# DG 14:0_14:0

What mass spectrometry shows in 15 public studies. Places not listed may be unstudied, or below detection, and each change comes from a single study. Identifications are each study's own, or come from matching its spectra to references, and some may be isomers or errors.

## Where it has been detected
- blood plasma (Homo sapiens): 2 studies
- right ventricle (Ovis aries): 2 studies
- head (Drosophila melanogaster): 1 study
- HEK293 cells (Homo sapiens): 1 study
- umbilical cord blood plasma (Homo sapiens): 1 study
- MCF-7 cells (Homo sapiens): 1 study
- T-47D cells (Homo sapiens): 1 study
- feces (Homo sapiens): 1 study
- A549 cells (Homo sapiens): 1 study
- MIA PaCa-2 cells (Homo sapiens): 1 study
- ear skin (Mus musculus): 1 study
- white adipose tissue (Mus musculus): 1 study
- entorhinal cortex (Mus musculus): 1 study
- primary visual cortex (Mus musculus): 1 study
- liver (Mus musculus): 1 study
- adipose tissue (Mus musculus): 1 study

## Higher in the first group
- TLR7 ligand (48 h) vs untreated [bone marrow-derived macrophages from male C57BL/6J mice]: quantified only in TLR7 (n=4)
- TLR9 ligand (48 h) vs untreated [bone marrow-derived macrophages from male C57BL/6J mice]: quantified only in TLR9 (n=4)
- TLR7 ligand (48 h) vs untreated [bone marrow-derived macrophages differentiated in culture from C57BL/6J mice]: quantified only in TLR7 48 h (n=4)
- TLR2 ligand (48 h) vs untreated [bone marrow-derived macrophages from C57BL/6J mice]: quantified only in WT TLR2 (n=4)
- TLR7 ligand (48 h) vs untreated [bone marrow-derived macrophages from C57BL/6J mice]: quantified only in WT TLR7 (n=4)
- TLR9 ligand (48 h) vs untreated [bone marrow-derived macrophages from C57BL/6J mice]: quantified only in WT TLR9 (n=4)
- TLR4 ligand vs untreated [bone marrow-derived macrophages from C57BL/6J mice, wild-type]: quantified only in TLR4 (n=4)

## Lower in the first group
- palbociclib (200 nM, 7 days) vs DMSO [human MCF-7 breast cancer cells]: 1.9× (n=4)
- giredestrant (1 nM, 7 days) vs DMSO [human T-47D breast cancer cells]: 2.6× (n=4)
- palbociclib (200 nM, 7 days) vs DMSO [human T-47D breast cancer cells]: 3.4× (n=4)
- giredestrant plus palbociclib (7 days) vs DMSO [human T-47D breast cancer cells]: 3× (n=4)